Arabidopsis thaliana S-ACP-DES1 (Stearoyl-[acyl-carrier-protein] 9-desaturase 1, chloroplastic)

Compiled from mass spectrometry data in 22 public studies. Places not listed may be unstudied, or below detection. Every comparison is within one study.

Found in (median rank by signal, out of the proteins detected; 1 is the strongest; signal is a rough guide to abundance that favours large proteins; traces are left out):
- root — no. 740 of 7600 (3 studies, 600 to 3400)
- dry seed — no. 540 of 2800 (1 study)
- seed — no. 850 of 4400 (2 studies, 570 to 1100)
- shoot — no. 1200 of 6100 (2 studies, 680 to 1700)
- mature pollen — no. 1300 of 3700 (1 study)
- seedling — no. 1900 of 5600 (8 studies, middle half 1200 to 2500)
- cultured cells — no. 1500 of 2800 (1 study)
- leaf epidermis — no. 2000 of 3700 (1 study)
- cell suspension culture — no. 2300 of 4800 (1 study)
- whole plant — no. 4700 of 10000 (1 study)

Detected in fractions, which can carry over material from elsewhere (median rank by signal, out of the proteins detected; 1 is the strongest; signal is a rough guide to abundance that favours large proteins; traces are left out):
- cell suspension culture, soluble fraction — no. 1000 of 6000 (1 study)
- seed, monosomes — no. 1400 of 6300 (1 study)
- seed, polysomes — no. 1500 of 6400 (1 study)

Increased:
- seeds of Arabidopsis thaliana accession Cvi-0 vs seeds of Arabidopsis thaliana accession Col-0; Cvi-0 vs Col-0, imbibed seeds, monosomal fraction: 4.6x (n=3)
- seeds of Arabidopsis thaliana accession Cvi-0 vs seeds of Arabidopsis thaliana accession Col-0; Cvi-0 vs Col-0, imbibed seeds, polysomal fraction: 2.7x (n=3)
- whole seedlings of Arabidopsis thaliana Col-0 grown 3 days in the dark; 72 h white light vs 0 h (etiolated): 2.2x (n=3)

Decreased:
- seeds of Arabidopsis thaliana accession Col-0; imbibed (48 h) vs after-ripened seeds, monosomal fraction: 3.4x (n=3)
- seeds of Arabidopsis thaliana accession Col-0; imbibed (48 h) vs freshly harvested seeds, polysomal fraction: 5.7x (n=3)
- seeds of Arabidopsis thaliana accession Cvi-0; imbibed (48 h) vs after-ripened seeds, monosomal fraction: 1.5x (n=3)
- seedlings of Arabidopsis thaliana Col-0; 150 mM NaCl for 2 days vs untreated, in Col-0: 1.7x (n=3)
- Arabidopsis thaliana Col-0 plants; carbon starvation vs control with carbon: 3.7x (n=4)
- Arabidopsis thaliana plants; carbon starvation vs control with carbon, in atg5 knockout: 4.8x (n=4)
- Arabidopsis thaliana plants; carbon starvation vs control with carbon, in atg8 nine-gene mutant: 3.3x (n=4)